# Dolichyl-phosphate beta-glucosyltransferase (Alg5), Rattus norvegicus

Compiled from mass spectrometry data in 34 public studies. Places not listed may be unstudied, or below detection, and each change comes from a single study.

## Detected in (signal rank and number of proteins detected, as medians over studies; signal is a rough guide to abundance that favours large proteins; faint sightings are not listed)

submandibular gland — no. 1100 of 4700 (1 study)
R28 cells — no. 1100 of 4200 (1 study)
bone marrow mesenchymal stromal cells — no. 1500 of 7300 (1 study)
INS-1E cells — no. 2000 of 10000 (1 study)
glomerulus — no. 1700 of 6200 (1 study)
biotube graft — no. 890 of 1600 (1 study)
NR8383 cells — no. 1800 of 6000 (1 study)
Sertoli cells — no. 1600 of 4400 (1 study)
kidney tubules — no. 1900 of 5900 (1 study)
PC12 cells — no. 1500 of 3600 (1 study)
lung — no. 2400 of 7600 (2 studies, 2100 to 2600)
skeletal muscle — no. 1600 of 3400 (1 study)
liver — no. 1900 of 3500 (5 studies, 1700 to 2200)
cardiomyocyte-neuron co-culture — no. 1700 of 2500 (1 study)
cultured neuronal cells — no. 2700 of 6300 (1 study)
primitive heart tube — no. 3000 of 7100 (1 study)
heart primordium — no. 3100 of 7200 (1 study)
INS-1 cells — no. 2700 of 5000 (1 study)
cardiomyocytes — no. 3100 of 5500 (1 study)
spinal cord — no. 3500 of 6900 (2 studies, 3000 to 3900)
kidney — no. 3500 of 6500 (2 studies, 2600 to 4400)
spermatocytes — no. 2800 of 4300 (1 study)
trigeminal ganglion — no. 3100 of 4800 (1 study)
testis — no. 3500 of 5600 (1 study)
hippocampus — no. 4800 of 8500 (2 studies, 4300 to 5300)
neurointermediate lobe of pituitary — no. 4500 of 7400 (2 studies, 4000 to 5000)
frontal cortex — no. 4500 of 6700 (1 study)

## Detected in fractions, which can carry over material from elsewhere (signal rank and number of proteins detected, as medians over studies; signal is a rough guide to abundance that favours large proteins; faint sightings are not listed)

INS-1E cells, membranes — no. 950 of 9300 (1 study)
L6 myoblasts, membranes — no. 830 of 6200 (1 study)
brain, synaptic vesicles — no. 820 of 3200 (1 study)
liver, microsomes — no. 1100 of 5400 (1 study)

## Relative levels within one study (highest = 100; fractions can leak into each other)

skeletal muscle 100, lung 67, kidney 54, testis 33
fractions of INS-1E cells: membranes 100, whole 41, nucleus 19

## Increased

Tbx18 transduction vs GFP transduction — neonatal rat ventricular myocytes in culture — 1.4x (n=5)

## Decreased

3 days of differentiation vs undifferentiated myoblasts — membrane-enriched fraction of rat L6 myoblast cell line differentiated into myotubes — 1.4x (n=3)
7-day myotubes vs undifferentiated myoblasts — membrane-enriched fraction of rat L6 myoblast cell line differentiated into myotubes — 1.8x (n=3)

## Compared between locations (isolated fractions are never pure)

membrane fraction vs total lysate — Rattus norvegicus INS-1E cells — 1.9x higher (n=3)
nucleus vs total lysate — Rattus norvegicus INS-1E cells — 2.3x lower (n=3)
leg muscle vs kidney — Rattus norvegicus — 2x higher (n=4)
testis vs kidney — Rattus norvegicus — 1.6x lower (n=4)